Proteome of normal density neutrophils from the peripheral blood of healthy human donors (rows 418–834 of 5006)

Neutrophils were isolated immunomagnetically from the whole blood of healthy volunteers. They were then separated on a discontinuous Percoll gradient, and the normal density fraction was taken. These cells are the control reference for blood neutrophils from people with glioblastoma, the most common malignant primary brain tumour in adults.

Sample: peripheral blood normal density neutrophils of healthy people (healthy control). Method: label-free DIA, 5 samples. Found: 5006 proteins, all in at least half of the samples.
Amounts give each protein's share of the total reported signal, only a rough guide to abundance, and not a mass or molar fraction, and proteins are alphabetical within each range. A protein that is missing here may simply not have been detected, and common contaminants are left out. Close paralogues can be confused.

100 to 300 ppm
ACAP1 (Arf-GAP with coiled-coil, ANK repeat and PH domain-containing protein 1) [Q15027]; ACAP2 (Arf-GAP with coiled-coil, ANK repeat and PH domain-containing protein 2) [Q15057]; ACO2 (Aconitate hydratase, mitochondrial) [Q99798]; ACOT8 (Acyl-coenzyme A thioesterase 8) [O14734]; ACOX1 (Peroxisomal acyl-coenzyme A oxidase 1) [Q15067]; ADAM10 (Disintegrin and metalloproteinase domain-containing protein 10) [O14672]; ADGRG3 (Adhesion G protein-coupled receptor G3) [Q86Y34]; ADH5 (Alcohol dehydrogenase class-3) [P11766]; ADK (Adenosine kinase) [P55263]; AKR1A1 (Aldo-keto reductase family 1 member A1) [P14550]; AKR7A2 (Aflatoxin B1 aldehyde reductase member 2) [O43488]; ALDH3B1 (Aldehyde dehydrogenase family 3 member B1) [P43353]; ALDH9A1 (4-trimethylaminobutyraldehyde dehydrogenase) [P49189]; AMPD2 (AMP deaminase 2) [Q01433].
ANP32B (Acidic leucine-rich nuclear phosphoprotein 32 family member B) [Q92688]; ANP32E (Acidic leucine-rich nuclear phosphoprotein 32 family member E) [Q9BTT0]; AP1G1 (AP-1 complex subunit gamma-1) [O43747]; AP1M1 (AP-1 complex subunit mu-1) [Q9BXS5]; AP2M1 (AP-2 complex subunit mu) [Q96CW1]; AP3B1 (AP-3 complex subunit beta-1) [O00203]; AP3D1 (AP-3 complex subunit delta-1) [O14617]; APBB1IP (Amyloid beta A4 precursor protein-binding family B member 1-interacting protein) [Q7Z5R6]; APPL1 (DCC-interacting protein 13-alpha) [Q9UKG1]; APRT (Adenine phosphoribosyltransferase) [P07741]; ARCN1 (Coatomer subunit delta) [P48444]; ARHGAP1 (Rho GTPase-activating protein 1) [Q07960]; ARHGAP25 (Rho GTPase-activating protein 25) [P42331]; ARHGAP4 (Rho GTPase-activating protein 4) [P98171].
ARHGAP45 (Rho GTPase-activating protein 45) [Q92619]; ARHGEF6 (Rho guanine nucleotide exchange factor 6) [Q15052]; ARL6IP5 (PRA1 family protein 3) [O75915]; ARL8B (ADP-ribosylation factor-like protein 8B) [Q9NVJ2]; ARRB2 (Beta-arrestin-2) [P32121]; ASAH1 (Acid ceramidase) [Q13510]; ATG7 (Ubiquitin-like modifier-activating enzyme ATG7) [O95352]; ATIC (Bifunctional purine biosynthesis protein ATIC) [P31939]; ATP11B (Phospholipid-transporting ATPase IF) [Q9Y2G3]; ATP1A1 (Sodium/potassium-transporting ATPase subunit alpha-1) [P05023]; ATP2A2 (Sarcoplasmic/endoplasmic reticulum calcium ATPase 2) [P16615]; BABAM1 (BRISC and BRCA1-A complex member 1) [Q9NWV8]; BID (BH3-interacting domain death agonist) [P55957]; BIN2 (Bridging integrator 2) [Q9UBW5].
BLVRA (Biliverdin reductase A) [P53004]; BLVRB (Flavin reductase (NADPH)) [P30043]; C3 (Complement C3) [P01024]; C5AR1 (C5a anaphylatoxin chemotactic receptor 1) [P21730]; CA4 (Carbonic anhydrase 4) [P22748]; CAB39 (Calcium-binding protein 39) [Q9Y376]; CAD (Multifunctional protein CAD) [P27708]; CASP1 (Caspase-1) [P29466]; CBL (E3 ubiquitin-protein ligase CBL) [P22681]; CBX3 (Chromobox protein homolog 3) [Q13185]; CCT2 (T-complex protein 1 subunit beta) [P78371]; CCT4 (T-complex protein 1 subunit delta) [P50991]; CCT5 (T-complex protein 1 subunit epsilon) [P48643]; CD101 (Immunoglobulin superfamily member 2) [Q93033].
CDC37 (Hsp90 co-chaperone Cdc37) [Q16543]; CEACAM1 (Cell adhesion molecule CEACAM1) [P13688]; CFP (Properdin) [P27918]; CHKB (Choline/ethanolamine kinase) [Q9Y259]; CNDP2 (Cytosolic non-specific dipeptidase) [Q96KP4]; COPB1 (Coatomer subunit beta) [P53618]; COPB2 (Coatomer subunit beta') [P35606]; COPG1 (Coatomer subunit gamma-1) [Q9Y678]; COPG2 (Coatomer subunit gamma-2) [Q9UBF2]; CORO1C (Coronin-1C) [Q9ULV4]; CPNE2 (Copine-2) [Q96FN4]; CPPED1 (Serine/threonine-protein phosphatase CPPED1) [Q9BRF8]; CRISP3 (Cysteine-rich secretory protein 3) [P54108]; CRISPLD2 (Cysteine-rich secretory protein LCCL domain-containing 2) [Q9H0B8].
CS (Citrate synthase, mitochondrial) [O75390]; CSE1L (Exportin-2) [P55060]; CSK (Tyrosine-protein kinase CSK) [P41240]; CSTB (Cystatin-B) [P04080]; CTSD (Cathepsin D) [P07339]; CTSZ (Cathepsin Z) [Q9UBR2]; CUL2 (Cullin-2) [Q13617]; CYB5R3 (NADH-cytochrome b5 reductase 3) [P00387]; CYFIP1 (Cytoplasmic FMR1-interacting protein 1) [Q7L576]; DCTN1 (Dynactin subunit 1) [Q14203]; DCTN2 (Dynactin subunit 2) [Q13561]; DDB1 (DNA damage-binding protein 1) [Q16531]; DDOST (Dolichyl-diphosphooligosaccharide--protein glycosyltransferase 48 kDa subunit) [P39656]; DDT (D-dopachrome decarboxylase) [P30046].
DDX1 (ATP-dependent RNA helicase DDX1) [Q92499]; DDX17 (Probable ATP-dependent RNA helicase DDX17) [Q92841]; DDX39B (Spliceosome RNA helicase DDX39B) [Q13838]; DDX3Y (ATP-dependent RNA helicase DDX3Y) [O15523]; DDX5 (Probable ATP-dependent RNA helicase DDX5) [P17844]; DDX6 (Probable ATP-dependent RNA helicase DDX6) [P26196]; DEF6 (Differentially expressed in FDCP 6 homolog) [Q9H4E7]; DHRS7 (Dehydrogenase/reductase SDR family member 7) [Q9Y394]; DHX15 (ATP-dependent RNA helicase DHX15) [O43143]; DLD (Dihydrolipoyl dehydrogenase, mitochondrial) [P09622]; DOCK11 (Dedicator of cytokinesis protein 11) [Q5JSL3]; DOCK5 (Dedicator of cytokinesis protein 5) [Q9H7D0]; DOK3 (Docking protein 3) [Q7L591]; DPP3 (Dipeptidyl peptidase 3) [Q9NY33].
EEA1 (Early endosome antigen 1) [Q15075]; EEF1B2 (Elongation factor 1-beta) [P24534]; EEF1D (Elongation factor 1-delta) [P29692]; EFTUD2 (116 kDa U5 small nuclear ribonucleoprotein component) [Q15029]; EIF2S1 (Eukaryotic translation initiation factor 2 subunit 1) [P05198]; EIF3A (Eukaryotic translation initiation factor 3 subunit A) [Q14152]; EIF3B (Eukaryotic translation initiation factor 3 subunit B) [P55884]; EIF4A3 (Eukaryotic initiation factor 4A-III) [P38919]; EIF4G2 (Eukaryotic translation initiation factor 4 gamma 2) [P78344]; EIF5A (Eukaryotic translation initiation factor 5A-1) [P63241]; ELMO1 (Engulfment and cell motility protein 1) [Q92556]; EML2 (Echinoderm microtubule-associated protein-like 2) [O95834]; ENGASE (Cytosolic endo-beta-N-acetylglucosaminidase) [Q8NFI3]; ERAP1 (Endoplasmic reticulum aminopeptidase 1) [Q9NZ08].
ERLIN2 (Erlin-2) [O94905]; ERP44 (Endoplasmic reticulum resident protein 44) [Q9BS26]; ESD (S-formylglutathione hydrolase) [P10768]; ESYT1 (Extended synaptotagmin-1) [Q9BSJ8]; ETFB (Electron transfer flavoprotein subunit beta) [P38117]; EVI2B (Protein EVI2B) [P34910]; EXOC1 (Exocyst complex component 1) [Q9NV70]; EXOC6 (Exocyst complex component 6) [Q8TAG9]; EZR (Ezrin) [P15311]; FABP5 (Fatty acid-binding protein 5) [Q01469]; FAH (Fumarylacetoacetase) [P16930]; FCAR (Immunoglobulin alpha Fc receptor) [P24071]; FCGR3B (Low affinity immunoglobulin gamma Fc region receptor III-B) [O75015]; FEN1 (Flap endonuclease 1) [P39748].
FES (Tyrosine-protein kinase Fes/Fps) [P07332]; FGD3 (FYVE, RhoGEF and PH domain-containing protein 3) [Q5JSP0]; FNBP1 (Formin-binding protein 1) [Q96RU3]; FUBP1 (Far upstream element-binding protein 1) [Q96AE4]; GAK (Cyclin-G-associated kinase) [O14976]; GART (Trifunctional purine biosynthetic protein adenosine-3) [P22102]; GGH (Gamma-glutamyl hydrolase) [Q92820]; GLIPR2 (Golgi-associated plant pathogenesis-related protein 1) [Q9H4G4]; GLOD4 (Glyoxalase domain-containing protein 4) [Q9HC38]; GMIP (GEM-interacting protein) [Q9P107]; GNAI3 (Guanine nucleotide-binding protein G(i) subunit alpha-3) [P08754]; GNS (N-acetylglucosamine-6-sulfatase) [P15586]; GOT1 (Aspartate aminotransferase, cytoplasmic) [P17174]; GOT2 (Aspartate aminotransferase, mitochondrial) [P00505].
GPD2 (Glycerol-3-phosphate dehydrogenase, mitochondrial) [P43304]; GRK2 (Beta-adrenergic receptor kinase 1) [P25098]; GRN (Progranulin) [P28799]; GUSB (Beta-glucuronidase) [P08236]; H1-0 (Histone H1.0) [P07305]; H6PD (GDH/6PGL endoplasmic bifunctional protein) [O95479]; HEBP2 (Heme-binding protein 2) [Q9Y5Z4]; HEXA (Beta-hexosaminidase subunit alpha) [P06865]; HEXB (Beta-hexosaminidase subunit beta) [P07686]; HLA-A (HLA class I histocompatibility antigen, A alpha chain) [P04439]; HLA-C (HLA class I histocompatibility antigen, C alpha chain) [P10321]; HNRNPF (Heterogeneous nuclear ribonucleoprotein F) [P52597]; HNRNPH1 (Heterogeneous nuclear ribonucleoprotein H) [P31943]; HNRNPH3 (Heterogeneous nuclear ribonucleoprotein H3) [P31942].
HNRNPR (Heterogeneous nuclear ribonucleoprotein R) [O43390]; HNRNPUL1 (Heterogeneous nuclear ribonucleoprotein U-like protein 1) [Q9BUJ2]; HSD17B11 (Estradiol 17-beta-dehydrogenase 11) [Q8NBQ5]; HSD17B12 (Very-long-chain 3-oxoacyl-CoA reductase) [Q53GQ0]; HSD17B4 (Peroxisomal multifunctional enzyme type 2) [P51659]; HSPA9 (Stress-70 protein, mitochondrial) [P38646]; HYOU1 (Hypoxia up-regulated protein 1) [Q9Y4L1]; IARS1 (Isoleucine--tRNA ligase, cytoplasmic) [P41252]; IGHG1 (Immunoglobulin heavy constant gamma 1) [P01857]; ILF2 (Interleukin enhancer-binding factor 2) [Q12905]; ILF3 (Interleukin enhancer-binding factor 3) [Q12906]; IMPA1 (Inositol monophosphatase 1) [P29218]; IMPDH1 (Inosine-5'-monophosphate dehydrogenase 1) [P20839]; IMPDH2 (Inosine-5'-monophosphate dehydrogenase 2) [P12268].
ITGAL (Integrin alpha-L) [P20701]; KCNAB2 (Voltage-gated potassium channel subunit beta-2) [Q13303]; KCTD12 (BTB/POZ domain-containing protein KCTD12) [Q96CX2]; KIF5B (Kinesin-1 heavy chain) [P33176]; LAMP1 (Lysosome-associated membrane glycoprotein 1) [P11279]; LARS1 (Leucine--tRNA ligase, cytoplasmic) [Q9P2J5]; LASP1 (LIM and SH3 domain protein 1) [Q14847]; LCP2 (Lymphocyte cytosolic protein 2) [Q13094]; LGALS3 (Galectin-3) [P17931]; LILRA3 (Leukocyte immunoglobulin-like receptor subfamily A member 3) [Q8N6C8]; LILRB2 (Leukocyte immunoglobulin-like receptor subfamily B member 2) [Q8N423]; LIMS1 (LIM and senescent cell antigen-like-containing domain protein 1) [P48059]; LMAN2 (Vesicular integral-membrane protein VIP36) [Q12907]; LYN (Tyrosine-protein kinase Lyn) [P07948].
MAN2B1 (Lysosomal alpha-mannosidase) [O00754]; MAN2C1 (Alpha-mannosidase 2C1) [Q9NTJ4]; MAP2K1 (Dual specificity mitogen-activated protein kinase kinase 1) [Q02750]; MAP2K3 (Dual specificity mitogen-activated protein kinase kinase 3) [P46734]; MAPK1 (Mitogen-activated protein kinase 1) [P28482]; MAPK14 (Mitogen-activated protein kinase 14) [Q16539]; MARCKS (Myristoylated alanine-rich C-kinase substrate) [P29966]; MATR3 (Matrin-3) [P43243]; MCEMP1 (Mast cell-expressed membrane protein 1) [Q8IX19]; MEFV (Pyrin) [O15553]; MICAL1 ([F-actin]-monooxygenase MICAL1) [Q8TDZ2]; MIF (Macrophage migration inhibitory factor) [P14174]; MME (Neprilysin) [P08473]; MMP25 (Matrix metalloproteinase-25) [Q9NPA2].
MOB3A (MOB kinase activator 3A) [Q96BX8]; MOGS (Mannosyl-oligosaccharide glucosidase) [Q13724]; MYADM (Myeloid-associated differentiation marker) [Q96S97]; MYO18A (Unconventional myosin-XVIIIa) [Q92614]; MYO9B (Unconventional myosin-IXb) [Q13459]; NADK (NAD kinase) [O95544]; NANS (N-acetylneuraminate-9-phosphate synthase) [Q9NR45]; NAPA (Alpha-soluble NSF attachment protein) [P54920]; NAPRT (Nicotinate phosphoribosyltransferase) [Q6XQN6]; NARS1 (Asparagine--tRNA ligase, cytoplasmic) [O43776]; NCKAP1L (Nck-associated protein 1-like) [P55160]; NFKB1 (Nuclear factor NF-kappa-B p105 subunit) [P19838]; NIBAN1 (Protein Niban 1) [Q9BZQ8]; NIT2 (Omega-amidase NIT2) [Q9NQR4].
NMI (N-myc-interactor) [Q13287]; NNT (NAD(P) transhydrogenase, mitochondrial) [Q13423]; NPC2 (NPC intracellular cholesterol transporter 2) [P61916]; NPM1 (Nucleophosmin) [P06748]; NT5C2 (Cytosolic purine 5'-nucleotidase) [P49902]; NUMA1 (Nuclear mitotic apparatus protein 1) [Q14980]; NUP93 (Nuclear pore complex protein Nup93) [Q8N1F7]; OLA1 (Obg-like ATPase 1) [Q9NTK5]; OLR1 (Oxidized low-density lipoprotein receptor 1) [P78380]; OTUB1 (Ubiquitin thioesterase OTUB1) [Q96FW1]; P0DOX6 (Immunoglobulin mu heavy chain); PA2G4 (Proliferation-associated protein 2G4) [Q9UQ80]; PABPC1 (Polyadenylate-binding protein 1) [P11940]; PACSIN2 (Protein kinase C and casein kinase substrate in neurons protein 2) [Q9UNF0].
PAFAH1B1 (Platelet-activating factor acetylhydrolase IB subunit beta) [P43034]; PAICS (Bifunctional phosphoribosylaminoimidazole carboxylase/phosphoribosylaminoimidazole succinocarboxamide synthetase) [P22234]; PAK2 (Serine/threonine-protein kinase PAK 2) [Q13177]; PCBP2 (Poly(rC)-binding protein 2) [Q15366]; PCMT1 (Protein-L-isoaspartate(D-aspartate) O-methyltransferase) [P22061]; PDCD10 (Programmed cell death protein 10) [Q9BUL8]; PDCD4 (Programmed cell death protein 4) [Q53EL6]; PDS5B (Sister chromatid cohesion protein PDS5 homolog B) [Q9NTI5]; PEBP1 (Phosphatidylethanolamine-binding protein 1) [P30086]; PFKFB2 (6-phosphofructo-2-kinase/fructose-2,6-bisphosphatase 2) [O60825]; PHB2 (Prohibitin-2) [Q99623]; PITPNM1 (Membrane-associated phosphatidylinositol transfer protein 1) [O00562]; PLCB2 (1-phosphatidylinositol 4,5-bisphosphate phosphodiesterase beta-2) [Q00722]; PLEK (Pleckstrin) [P08567].
PLS1 (Plastin-1) [Q14651]; PLSCR1 (Phospholipid scramblase 1) [O15162]; PLXNC1 (Plexin-C1) [O60486]; PML (Protein PML) [P29590]; PPIP5K2 (Inositol hexakisphosphate and diphosphoinositol-pentakisphosphate kinase 2) [O43314]; PPM1B (Protein phosphatase 1B) [O75688]; PPM1F (Protein phosphatase 1F) [P49593]; PPP1R12A (Protein phosphatase 1 regulatory subunit 12A) [O14974]; PPP2CB (Serine/threonine-protein phosphatase 2A catalytic subunit beta isoform) [P62714]; PPP2R1A (Serine/threonine-protein phosphatase 2A 65 kDa regulatory subunit A alpha isoform) [P30153]; PPP2R5A (Serine/threonine-protein phosphatase 2A 56 kDa regulatory subunit alpha isoform) [Q15172]; PRDX1 (Peroxiredoxin-1) [Q06830]; PRDX2 (Peroxiredoxin-2) [P32119]; PRDX3 (Thioredoxin-dependent peroxide reductase, mitochondrial) [P30048].
PREP (Prolyl endopeptidase) [P48147]; PREX1 (Phosphatidylinositol 3,4,5-trisphosphate-dependent Rac exchanger 1 protein) [Q8TCU6]; PRKCB (Protein kinase C beta type) [P05771]; PRPS1 (Ribose-phosphate pyrophosphokinase 1) [P60891]; PRSS57 (Serine protease 57) [Q6UWY2]; PSMA2 (Proteasome subunit alpha type-2) [P25787]; PSMB2 (Proteasome subunit beta type-2) [P49721]; PSMB8 (Proteasome subunit beta type-8) [P28062]; PSMC1 (26S proteasome regulatory subunit 4) [P62191]; PSMC2 (26S proteasome regulatory subunit 7) [P35998]; PSMC3 (26S proteasome regulatory subunit 6A) [P17980]; PSMC6 (26S proteasome regulatory subunit 10B) [P62333]; PSMD1 (26S proteasome non-ATPase regulatory subunit 1) [Q99460]; PSMD12 (26S proteasome non-ATPase regulatory subunit 12) [O00232].
PSMD2 (26S proteasome non-ATPase regulatory subunit 2) [Q13200]; PSMD3 (26S proteasome non-ATPase regulatory subunit 3) [O43242]; PSMD6 (26S proteasome non-ATPase regulatory subunit 6) [Q15008]; PSME2 (Proteasome activator complex subunit 2) [Q9UL46]; PSPC1 (Paraspeckle component 1) [Q8WXF1]; PSTPIP1 (Proline-serine-threonine phosphatase-interacting protein 1) [O43586]; PTBP1 (Polypyrimidine tract-binding protein 1) [P26599]; PTGES3 (Prostaglandin E synthase 3) [Q15185]; PTK2B (Protein-tyrosine kinase 2-beta) [Q14289]; PTPA (Serine/threonine-protein phosphatase 2A activator) [Q15257]; PTPN12 (Tyrosine-protein phosphatase non-receptor type 12) [Q05209]; PYCARD (Apoptosis-associated speck-like protein containing a CARD) [Q9ULZ3]; QPCT (Glutaminyl-peptide cyclotransferase) [Q16769]; RAB11FIP1 (Rab11 family-interacting protein 1) [Q6WKZ4].
RAB18 (Ras-related protein Rab-18) [Q9NP72]; RAB1A (Ras-related protein Rab-1A) [P62820]; RAB22A (Ras-related protein Rab-22A) [Q9UL26]; RAB2A (Ras-related protein Rab-2A) [P61019]; RAB31 (Ras-related protein Rab-31) [Q13636]; RAB3D (Ras-related protein Rab-3D) [O95716]; RAB6A (Ras-related protein Rab-6A) [P20340]; RACK1 (Small ribosomal subunit protein RACK1) [P63244]; RALB (Ras-related protein Ral-B) [P11234]; RALY (RNA-binding protein Raly) [Q9UKM9]; RANBP2 (E3 SUMO-protein ligase RanBP2) [P49792]; RANGAP1 (Ran GTPase-activating protein 1) [P46060]; RAP2C (Ras-related protein Rap-2c) [Q9Y3L5]; RARS1 (Arginine--tRNA ligase, cytoplasmic) [P54136].
RASA1 (Ras GTPase-activating protein 1) [P20936]; RASAL3 (RAS protein activator like-3) [Q86YV0]; RASSF2 (Ras association domain-containing protein 2) [P50749]; RBBP4 (Histone-binding protein RBBP4) [Q09028]; RBMX (RNA-binding motif protein, X chromosome) [P38159]; RCC2 (Protein RCC2) [Q9P258]; RCSD1 (CapZ-interacting protein) [Q6JBY9]; RNASET2 (Ribonuclease T2) [O00584]; RNF213 (E3 ubiquitin-protein ligase RNF213) [Q63HN8]; ROCK2 (Rho-associated protein kinase 2) [O75116]; RP2 (Protein XRP2) [O75695]; RPIA (Ribose-5-phosphate isomerase) [P49247]; RPL13 (Large ribosomal subunit protein eL13) [P26373]; RPL27A (Large ribosomal subunit protein uL15) [P46776].
RPL4 (Large ribosomal subunit protein uL4) [P36578]; RPL7 (Large ribosomal subunit protein uL30) [P18124]; RPL7A (Large ribosomal subunit protein eL8) [P62424]; RPN2 (Dolichyl-diphosphooligosaccharide--protein glycosyltransferase subunit 2) [P04844]; RPS13 (Small ribosomal subunit protein uS15) [P62277]; RPS15A (Small ribosomal subunit protein uS8) [P62244]; RPS16 (Small ribosomal subunit protein uS9) [P62249]; RPS18 (Small ribosomal subunit protein uS13) [P62269]; RPS25 (Small ribosomal subunit protein eS25) [P62851]; RPS3A (Small ribosomal subunit protein eS1) [P61247]; RPS4X (Small ribosomal subunit protein eS4, X isoform) [P62701]; RPS6 (Small ribosomal subunit protein eS6) [P62753]; RPS6KA1 (Ribosomal protein S6 kinase alpha-1) [Q15418]; RPS8 (Small ribosomal subunit protein eS8) [P62241].
RPS9 (Small ribosomal subunit protein uS4) [P46781]; RUVBL1 (RuvB-like 1) [Q9Y265]; RUVBL2 (RuvB-like 2) [Q9Y230]; S100P (Protein S100-P) [P25815]; SACM1L (Phosphatidylinositol-3-phosphatase SAC1) [Q9NTJ5]; SAMD9 (Sterile alpha motif domain-containing protein 9) [Q5K651]; SARS1 (Serine--tRNA ligase, cytoplasmic) [P49591]; SCP2 (Sterol carrier protein 2) [P22307]; SEC31A (Protein transport protein Sec31A) [O94979]; SEPTIN7 (Septin-7) [Q16181]; SEPTIN9 (Septin-9) [Q9UHD8]; SET (Protein SET) [Q01105]; SF3B1 (Splicing factor 3B subunit 1) [O75533]; SH3BGRL3 (SH3 domain-binding glutamic acid-rich-like protein 3) [Q9H299].
SH3KBP1 (SH3 domain-containing kinase-binding protein 1) [Q96B97]; SIGLEC14 (Sialic acid-binding Ig-like lectin 14) [Q08ET2]; SKAP2 (Src kinase-associated phosphoprotein 2) [O75563]; SLC25A24 (Mitochondrial adenyl nucleotide antiporter SLC25A24) [Q6NUK1]; SLC25A3 (Solute carrier family 25 member 3) [Q00325]; SLC27A3 (Long-chain fatty acid transport protein 3) [Q5K4L6]; SLC2A3 (Solute carrier family 2, facilitated glucose transporter member 3) [P11169]; SLC44A2 (Choline transporter-like protein 2) [Q8IWA5]; SLK (STE20-like serine/threonine-protein kinase) [Q9H2G2]; SMC1A (Structural maintenance of chromosomes protein 1A) [Q14683]; SND1 (Staphylococcal nuclease domain-containing protein 1) [Q7KZF4]; SNRNP200 (U5 small nuclear ribonucleoprotein 200 kDa helicase) [O75643]; SNRPD2 (Small nuclear ribonucleoprotein Sm D2) [P62316]; SNRPE (Small nuclear ribonucleoprotein E) [P62304].
SNX27 (Sorting nexin-27) [Q96L92]; SNX3 (Sorting nexin-3) [O60493]; SOD1 (Superoxide dismutase [Cu-Zn]) [P00441]; SOD2 (Superoxide dismutase [Mn], mitochondrial) [P04179]; SRRT (Serrate RNA effector molecule homolog) [Q9BXP5]; SRSF1 (Serine/arginine-rich splicing factor 1) [Q07955]; SRSF2 (Serine/arginine-rich splicing factor 2) [Q01130]; SRSF3 (Serine/arginine-rich splicing factor 3) [P84103]; SSB (Lupus La protein) [P05455]; ST13 (Hsc70-interacting protein) [P50502]; STAT1 (Signal transducer and activator of transcription 1-alpha/beta) [P42224]; STAT3 (Signal transducer and activator of transcription 3) [P40763]; STAT5A (Signal transducer and activator of transcription 5A) [P42229]; STEAP4 (Metalloreductase STEAP4) [Q687X5].
STK26 (Serine/threonine-protein kinase 26) [Q9P289]; STK4 (Serine/threonine-protein kinase 4) [Q13043]; STRAP (Serine-threonine kinase receptor-associated protein) [Q9Y3F4]; STX7 (Syntaxin-7) [O15400]; SUB1 (Activated RNA polymerase II transcriptional coactivator p15) [P53999]; SULT1A1 (Sulfotransferase 1A1) [P50225]; SUN2 (SUN domain-containing protein 2) [Q9UH99]; SYNCRIP (Heterogeneous nuclear ribonucleoprotein Q) [O60506]; SYNJ1 (Synaptojanin-1) [O43426]; SYTL1 (Synaptotagmin-like protein 1) [Q8IYJ3]; TAGLN2 (Transgelin-2) [P37802]; TARS1 (Threonine--tRNA ligase 1, cytoplasmic) [P26639]; TBCA (Tubulin-specific chaperone A) [O75347]; TBK1 (Serine/threonine-protein kinase TBK1) [Q9UHD2].
TBXAS1 (Thromboxane-A synthase) [P24557]; TCN1 (Transcobalamin-1) [P20061]; TDRD6 (Tudor domain-containing protein 6) [O60522]; TF (Serotransferrin) [P02787]; THEMIS2 (Protein THEMIS2) [Q5TEJ8]; TKFC (Triokinase/FMN cyclase) [Q3LXA3]; TMEM30A (Cell cycle control protein 50A) [Q9NV96]; TMOD3 (Tropomodulin-3) [Q9NYL9]; TOP1 (DNA topoisomerase 1) [P11387]; TOP2B (DNA topoisomerase 2-beta) [Q02880]; TPP1 (Tripeptidyl-peptidase 1) [O14773]; TPP2 (Tripeptidyl-peptidase 2) [P29144]; TPR (Nucleoprotein TPR) [P12270]; TRAP1 (Heat shock protein 75 kDa, mitochondrial) [Q12931].
TRIM21 (E3 ubiquitin-protein ligase TRIM21) [P19474]; TSN (Translin) [Q15631]; TTLL12 (Tubulin--tyrosine ligase-like protein 12) [Q14166]; TUBA4A (Tubulin alpha-4A chain) [P68366]; TUFM (Elongation factor Tu, mitochondrial) [P49411]; TWF2 (Twinfilin-2) [Q6IBS0]; TXNRD1 (Thioredoxin reductase 1, cytoplasmic) [Q16881]; UBA6 (Ubiquitin-like modifier-activating enzyme 6) [A0AVT1]; UBE2L3 (Ubiquitin-conjugating enzyme E2 L3) [P68036]; UBE2V1 (Ubiquitin-conjugating enzyme E2 variant 1) [Q13404]; UBR4 (E3 ubiquitin-protein ligase UBR4) [Q5T4S7]; USO1 (General vesicular transport factor p115) [O60763]; USP24 (Ubiquitin carboxyl-terminal hydrolase 24) [Q9UPU5]; USP5 (Ubiquitin carboxyl-terminal hydrolase 5) [P45974].
USP9X (Ubiquitin carboxyl-terminal hydrolase 9X) [Q93008]; VARS1 (Valine--tRNA ligase) [P26640]; VPS26A (Vacuolar protein sorting-associated protein 26A) [O75436]; VPS4B (Vacuolar protein sorting-associated protein 4B) [O75351]; WAS (Actin nucleation-promoting factor WAS) [P42768]; XPO1 (Exportin-1) [O14980]; YARS1 (Tyrosine--tRNA ligase, cytoplasmic) [P54577]; YWHAG (14-3-3 protein gamma) [P61981]; YWHAH (14-3-3 protein eta) [Q04917]; YWHAQ (14-3-3 protein theta) [P27348]; ZYX (Zyxin) [Q15942].